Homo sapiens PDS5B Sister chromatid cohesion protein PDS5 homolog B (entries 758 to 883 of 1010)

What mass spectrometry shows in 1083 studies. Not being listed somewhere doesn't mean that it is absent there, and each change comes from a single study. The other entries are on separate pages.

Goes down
NP-40-insoluble fraction of human IMR90 lung fibroblasts | replicative senescent vs proliferative | 1.7x (n=4)
NP-40-insoluble fraction of human IMR90 lung fibroblasts | replicative senescent vs proliferative, both ATP-supplemented | 1.6x (n=4)
NP-40-soluble fraction of human IMR90 lung fibroblasts | replicative senescent vs proliferative, both ATP-supplemented | 1.7x (n=4)
proliferative early-passage human IMR90 lung fibroblasts | Inflachromene (5 days) vs untreated | 2.8x (n=3)
proliferative early-passage human IMR90 lung fibroblasts | serum starvation (0.01% FBS, 1 day) vs complete medium | 1.5x (n=3)
induced hepatocytes differentiated from human iPSCs in culture vs human induced pluripotent stem cells | induced hepatocytes vs iPSCs, both control | 1.8x (n=5)
human iPSC-derived cardiomyocytes | day 60 vs day 5 of maturation, wild type | 1.7x (n=3)
human iPSC-derived cardiomyocytes | day 60 vs day 5 of maturation, cTnC D65A mutant | 2.1x (n=3)
human iPSC-derived endothelial cells vs human induced pluripotent stem cells | iPSC-derived endothelial cells (day 21) vs undifferentiated iPSCs | 6.9x (n=3)
human JeKo-1 mantle cell lymphoma cells with CRISPR activation | RNF19B activation vs non-targeting control, both after CTL019 CAR-T cells | 1.6x (n=3)
lysosomes isolated by Lyso-IP from human K562 CRISPRi cells (total lysosomal extract) | MYLIP knockdown vs non-targeting control | 1.7x (n=3)
lysosomes isolated by Lyso-IP from human K562 CRISPRi cells (total lysosomal extract) | ATP6V1E1 knockdown vs non-targeting control | 2.6x (n=3)
monocyte-derived myeloid cells from healthy human blood donors vs monocytes from healthy human blood donors | M1 macrophages vs monocytes | 3.1x (n=3)
monocyte-derived myeloid cells from healthy human blood donors vs monocytes from healthy human blood donors | M2 macrophages vs monocytes | 3.4x (n=3)
human MCF-7 breast cancer cells | FGF2 (24 h) vs control | 1.6x (n=3)
human MDA-MB-231 breast cancer cells | palbociclib (7 days) vs DMSO, in serum-containing medium | 1.9x (n=2)
human MDA-MB-231 breast cancer cells | palbociclib (7 days) vs DMSO, serum-free medium for the last 24 h | 2x (n=3)
primary human myotubes differentiated in culture from skeletal muscle myoblasts in serum-free medium | IGF1 supplementation vs none, day 3 of differentiation | 1.5x (n=4)
primary human myotubes differentiated in culture from skeletal muscle myoblasts in serum-free medium | IGF1 supplementation vs none, day 5 of differentiation | 1.6x (n=4)
primary human myotubes differentiated in culture from skeletal muscle myoblasts in serum-free medium | IGF1 supplementation vs none, day 8 of differentiation | 1.6x (n=4)
primary human myotubes differentiated in culture from skeletal muscle myoblasts in serum-free medium | IGF1 supplementation vs none, day 9 of differentiation | 1.7x (n=4)
primary human myotubes differentiated in culture from skeletal muscle myoblasts in serum-free medium | day 10 vs day 1 of differentiation, with IGF1 | 1.7x (n=4)
human OV231 ovarian cancer cells | wheldone (1 µM, 24 h) vs DMSO | 1.6x (n=3)
human PC3 prostate cancer cells vs human RWPE-1 benign prostate epithelial cells | PC3 prostate cancer cells vs benign RWPE-1 cells, both in MEM | 1.9x (n=3)
human ReNcell neural stem cells differentiated into neurons | day 18 vs day 0 of neuronal induction, 2D culture | 1.4x (n=2)
human RPE1 cells arrested in G1 with palbociclib | palbociclib alone (enlarged) vs palbociclib plus Torin1 for 6 days | 1.4x (n=3)
human RPE1 cells arrested in G1 with palbociclib | enlarged cells vs contact-inhibited cells, both in palbociclib for 6 days | 1.4x (n=3)
human SH-SY5Y neuroblastoma cells | differentiation for 10 days vs undifferentiated, wild type | 2.6x (n=3)
human SKBR3 cells | 10-fold excess cysteine vs complete medium (24 h) | 1.6x (n=3)
human SUM159 breast cancer cells | MZ1-resistant vs parental | 2.5x (n=4)
PMA-differentiated human THP-1 macrophages vs human THP-1 cells | PMA-differentiated M0 macrophages vs undifferentiated THP-1 monocytes | 1.6x (n=3)
tissue-engineered human veins | reconditioning with whole blood vs decellularized | 1.3x (n=15)
human WI-38 fibroblast cells | aging vs control | 2.9x

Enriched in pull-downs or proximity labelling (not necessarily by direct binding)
RIME pull-downs from human 42D enzalutamide-resistant prostate cancer cells | ARNTL pull-down vs IgG, enzalutamide-resistant 42D cells | 2.8x (n=4)
anti-HA pull-downs from human A375 melanoma cells | HA-EDEM2 pull-down vs empty vector pull-down | 13x (n=3)
EdU-labelled chromatin pull-downs from human cultured cells | 10 µM EdU vs no EdU | quantified only in 10 µM EdU (n=3)
EdU-labelled chromatin pull-downs from human cultured cells | 1 µM EdU vs no EdU | quantified only in 1 µM EdU (n=3)
streptavidin BioID pull-downs from human HEK293 T-REx Flp-In cells | BirA*-ALKBH5 pull-down vs BirA* alone | 5.6x (n=3)
nascent DNA iPOND pull-downs from human HCT116 cells | EdU-biotin nascent DNA pull-down vs no biotin-azide control | quantified only in untreated (n=3)
streptavidin pull-downs from human HEK293 cells | EHMT2-BirA*Flag pull-down vs BirA*Flag alone | 19x (n=3)
pull-downs from the nuclear fraction of DSP-crosslinked human HEK293-F cells | anti-CCT3 IP vs mock IgG IP, nuclear fraction | quantified only in nucleus CCT3 (n=4)
human 293T cells | organic solvent extraction of cross-linked nucleic acid-protein complexes vs total cell lysate | 6.9x (n=3)
anti-GFP pull-downs from human HEK293T cells transiently expressing split-Venus fragments | FAM134C homodimer pull-down vs Venus fragments alone | quantified only in FAM134C homodimer (n=3)
streptavidin pull-downs from human 293T cells expressing TurboID | TurboID-FOXD1 pull-down vs TurboID alone | 9.4x (n=3)
streptavidin-bead pull-downs from human HEK293T cell lysate | nucleosome pull-down vs empty beads | quantified only in nucleosome (n=3)
anti-His magnetic bead pull-downs from lysates of human Huh7 cells | His-VHHp62 pull-down vs beads without VHHp62 | 7.8x (n=3)
RIME pull-downs from human LNCaP prostate cancer cells | ARNTL pull-down vs IgG, cells in FBS | 2x (n=4)
RIME pull-downs from human LNCaP prostate cancer cells | ARNTL pull-down vs IgG, cells treated with enzalutamide for 48 h | 2.4x (n=4)
RIME pull-downs from human MCF-7 cells | ERα pull-down vs IgG, both DMSO-treated | quantified only in ER DMSO (n=4)
RIME pull-downs from human MCF-7 cells | ERα pull-down vs IgG, both dTRIM24-treated | quantified only in ER dTRIM24 (n=4)
RIME pull-downs from human MCF7 cells | anti-ER pull-down vs rabbit IgG, both DMSO-treated | 5.4x (n=4)
RIME pull-downs from human MCF7 cells | anti-ER pull-down vs rabbit IgG, both Nutlin-treated | 5.5x (n=4)
anti-EdU/streptavidin pull-downs of repaired chromatin from hTert-immortalised human skin fibroblasts | UVC-irradiated EdU-labelled vs non-irradiated EdU-labelled | 2.2x (n=3)
anti-EdU/streptavidin pull-downs of repaired chromatin from hTert-immortalised human skin fibroblasts | UVC-irradiated EdU-labelled vs UVC-irradiated unlabelled | 3.6x (n=3)
nucleic acid affinity pull-downs from lysates of human THP-1 cells | poly(I:C) vs poly(C) | quantified only in poly(I:C) (n=4)
pull-downs from nuclear and chromatin lysates of human THP-1 cells | CDK11 pull-down vs rabbit IgG, DMSO-treated cells | quantified only in CDK11 DMSO (n=3)
pull-downs from nuclear and chromatin lysates of human THP-1 cells | CDK11 pull-down vs rabbit IgG, OTS964-treated cells | quantified only in CDK11 OTS964 (n=3)
GFP-Trap pull-downs from human U2OS cells with doxycycline-inducible GFP-FAM111 constructs | GFP-FAM111A wild type with doxycycline vs no doxycycline | 2.9x (n=3)
streptavidin pull-downs after antibody-targeted ProtA-Turbo biotinylation in human U937 cells | H3K9me3-targeted ProtA-Turbo vs IgG-targeted control | 2.8x (n=3)
RIME chromatin pull-downs from human VCaP cells | SUMO2/3 pull-down vs IgG control pull-down, vehicle-treated | 29x (n=3)

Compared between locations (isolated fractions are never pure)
Homo sapiens | primary adipocytes vs stromal vascular fraction | 3.4x lower (n=7)
Homo sapiens | blood outgrowth endothelial cells vs umbilical vein endothelial cells, both untreated | 2.1x lower (n=3)
Homo sapiens culture medium | CAF secretome vs colorectal cancer cell secretome | 1.4x lower (n=9)
Homo sapiens CD4+ T cells | nucleus vs cytosol, resting cells | 8.8x higher (n=3)
cortical brain tissue of healthy adult humans | isolated cerebral vessels vs bulk cortical tissue | 4.9x higher (n=4)
Homo sapiens cultured cells | nucleus vs cytoplasm in mock-infected cells | 54x higher (n=4)
conditioned medium of human DiFi colorectal cancer cells | exomeres vs extracellular vesicle pellet, 2D culture | 5.5x lower (n=3)
conditioned medium of human DiFi colorectal cancer cells | supermeres vs extracellular vesicle pellet, 2D culture | quantified only in EV pellet 2D (n=3)
conditioned medium of human DiFi colorectal cancer cells | exomeres vs extracellular vesicle pellet, 3D culture | quantified only in EV pellet 3D (n=3)
conditioned medium of human DiFi colorectal cancer cells | supermeres vs extracellular vesicle pellet, 3D culture | quantified only in EV pellet 3D (n=3)
Homo sapiens | embryonic stem cells vs foreskin fibroblasts | 3.5x higher (n=3)
Homo sapiens | fibroblasts vs iPSCs | 1.4x lower (n=3)
Homo sapiens | foreskin fibroblasts vs H9 embryonic stem cells | 1.6x lower (n=3)
Homo sapiens | foreskin fibroblasts vs HS980 embryonic stem cells | 1.5x lower (n=3)
Homo sapiens foreskin fibroblasts | nuclear vs cytoplasmic fraction, mock-infected | 5.8x higher (n=3)
Homo sapiens HEK293F cells | nuclear fraction vs cytoplasmic fraction | 10x higher (n=4)
human HEK293T cells expressing cleavable epitope-tagged REEP5 | microsomes vs cell lysate | 1.4x lower (n=3)
human HEK293T cells expressing cleavable epitope-tagged SEC61b | microsomes vs cell lysate | 1.7x lower (n=3)
Homo sapiens | HLE cells vs PH5CH hepatocytes | 2.2x lower (n=3)
Homo sapiens | HT-29 cells vs iPSCs | 1.6x higher (n=3)
Homo sapiens | HUVECs vs iPSCs | 10x lower (n=3)
extracellular vesicles from conditioned medium of human Jurkat cells | 100,000 g pellet vs 10,000 g pellet | 1.5x lower (n=3)
Homo sapiens | KURAMOCHI vs OVSAHO cells | 2.7x higher (n=6)
Homo sapiens | KURAMOCHI vs NIHOVCAR3 cells | 2.1x higher (n=6)
sorted cells of the IDH1-mutant astrocytoma-derived line LGG275 after growth factor withdrawal | CD44-negative GLAST-negative oligodendrocyte-like cells vs CD44-positive GLAST-positive astrocyte-like cells | 1.9x higher (n=3)
extracellular vesicles from human MDA-MB-231 breast cancer cells | MoVes vs small EVs | 4.2x lower (n=3)
human neural stem cells | nucleus vs whole cell input | 4.5x higher (n=4)
human neural stem cells | nucleus vs cytosol | 10x higher (n=4)
Homo sapiens | stroma vs tumor epithelium | 2.2x lower (n=15)
Homo sapiens | RKO cells vs iPSCs | 1.5x higher (n=3)
Homo sapiens | skull vs pelvis | 1.6x lower (n=15)

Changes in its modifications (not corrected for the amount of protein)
S1087 phosphorylation (Q9NTI5): human BL-2 Burkitt lymphoma cells | 30 min anti-IgM stimulation vs unstimulated, both with DMSO solvent | 1.6x higher (n=2)
S1087 phosphorylation (Q9NTI5): human SU-DHL-4 cells | additional 10% serum (10 min) vs untreated | 33x lower (n=4)
S1139 phosphorylation (Q9NTI5): human ML-1 cells | 10% serum (10 min) vs untreated | 4.3x lower (n=4)
S1140 phosphorylation (Q9NTI5): human BT-474 cells | 10% serum (10 min) vs untreated | 4.9x lower (n=4)
S1140 phosphorylation (Q9NTI5): human RPE-1 retinal pigment epithelial cells | DYRK1A(WT)-SFB overexpression vs parental | 2.8x lower (n=4)
S1140 phosphorylation (Q9NTI5): human RPE-1 retinal pigment epithelial cells | kinase-dead DYRK1A(K188R)-SFB vs wild-type DYRK1A-SFB overexpression | 2.8x higher (n=4)
S1140 phosphorylation (Q9NTI5): human SW-480 colorectal adenocarcinoma cells | LB-100 (4 µM, 12 h) vs untreated | 2.9x higher (n=4)
S1162 phosphorylation (Q9NTI5): human A549 cells | HBSS starvation (1 h) vs fed DMEM | 2.7x higher (n=6)
S1162 phosphorylation (Q9NTI5): human A549 cells | rapamycin (1 h) vs untreated in DMEM | 2.5x higher (n=6)
S1162 phosphorylation (Q9NTI5): human BL-2 Burkitt lymphoma cells | 30 min anti-IgM stimulation vs unstimulated, both with DMSO solvent | 1.4x lower (n=2)
S1162 phosphorylation (Q9NTI5): human BL-2 Burkitt lymphoma cells | rapamycin vs DMSO, both with anti-IgM | 2.5x higher (n=2)
S1162 phosphorylation (Q9NTI5): human cardiac myocytes (HCM) in culture | 10% serum (10 min) vs untreated | 26x lower (n=4)
S1162 phosphorylation (Q9NTI5): human OE19 oesophageal adenocarcinoma cells | lapatinib (24 h) vs DMSO | 1.9x higher (n=3)
S1162 phosphorylation (Q9NTI5): human OVCAR5 ovarian cancer cells | cisplatin for 24 h vs untreated, V5 control cells | 2.8x higher (n=4)
S1162 phosphorylation (Q9NTI5): human OVCAR5 ovarian cancer cells | cisplatin for 24 h vs untreated, V5-CT45 cells | 2.6x higher (n=4)
S1162 phosphorylation (Q9NTI5): human RPE-1 retinal pigment epithelial cells | DYRK1A(WT)-SFB overexpression vs parental | 1.5x lower (n=4)
S1162 phosphorylation (Q9NTI5): human skin-derived mast cells cultured from skin | SCF (30 min) vs untreated | 1.7x lower (n=3)
S1162 phosphorylation (Q9NTI5): human skin-derived mast cells cultured from foreskin tissue | SCF (30 min) vs untreated | 1.7x lower (n=3)
S1166 phosphorylation (Q9NTI5): human Jurkat T cells | activation for 15 min vs unstimulated | 4.2x higher (n=3)
S1166 phosphorylation (Q9NTI5): human Jurkat T cells | activation for 6 h vs unstimulated | 4.1x higher (n=3)
S1166 phosphorylation (Q9NTI5): human Jurkat T cells | activation for 18 h vs unstimulated | 2.5x higher (n=3)
S1166 phosphorylation (Q9NTI5): human MCF7 breast cancer cells | long-term oestrogen deprivation (LTED) vs estradiol-supplemented wild type | 4.1x higher (n=3)
S1166 phosphorylation (Q9NTI5): human retinal pigment epithelial cells | USP7 inhibitor (4 h) vs untreated | 1.3x lower (n=2)
S1176 phosphorylation (Q9NTI5): human A549 cells | HBSS starvation (1 h) vs fed DMEM | 2.1x higher (n=6)
S1176 phosphorylation (Q9NTI5): human BL-2 Burkitt lymphoma cells | 30 min anti-IgM stimulation vs unstimulated, both with DMSO solvent | 1.8x higher (n=2)
S1176 phosphorylation (Q9NTI5): human foreskin fibroblast HFF-1 cells | monkeypox virus infection (24 h) vs mock | 2.3x higher (n=5)
S1176 phosphorylation (Q9NTI5): human OVCAR-8 ovarian cancer cells | brigatinib (2.5 µM, 24 h) vs untreated | 2.1x lower (n=3)
S1176 phosphorylation (Q9NTI5): human PANC-1 pancreatic carcinoma cells | vvDD-IL2 vaccinia virus infection vs mock | 1.5x higher (n=4)
S1176 phosphorylation (Q9NTI5): human SU-DHL-4 cells | additional 10% serum (10 min) vs untreated | 42x higher (n=4)
S1176 phosphorylation (Q9NTI5): human U251 glioblastoma cells | 10 µM L41 (72 h) vs untreated | 2.3x higher (n=4)
S1177 phosphorylation (Q9NTI5): human A549-ACE2 cells | SARS-CoV-2 infection (24 h) vs mock | 11x higher (n=3)
S1177 phosphorylation (Q9NTI5): human BL-2 Burkitt lymphoma cells | 30 min anti-IgM stimulation vs unstimulated, both with DMSO solvent | 1.9x higher (n=2)
S1177 phosphorylation (Q9NTI5): human OVCAR5 ovarian cancer cells | cisplatin for 24 h vs untreated, V5-CT45 cells | 3.8x lower (n=4)
S1177 phosphorylation (Q9NTI5): human OVCAR-8 ovarian cancer cells | brigatinib (2.5 µM, 24 h) vs untreated | 1.7x lower (n=3)
S1177 phosphorylation (Q9NTI5): human PANC-1 pancreatic carcinoma cells | vvDD-IL2 vaccinia virus infection vs mock | 1.7x higher (n=4)